## Bacteroides thetaiotaomicron BT_0582 (Transcriptional regulator PadR-like protein)

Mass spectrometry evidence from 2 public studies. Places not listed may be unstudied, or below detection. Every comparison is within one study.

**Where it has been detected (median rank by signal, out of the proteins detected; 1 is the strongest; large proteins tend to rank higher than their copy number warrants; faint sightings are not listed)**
• cultured cells (Bacteroides thetaiotaomicron with Agathobacter rectalis) [rank 1200 of 2000 (1 study)]
• cultured cells [rank 1300 of 2000 (1 study)]

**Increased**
• Bacteroides thetaiotaomicron VPI-5482 cultures in minimal medium | mucin vs glucose as sole carbon source | quantified only in Mucin (n=3)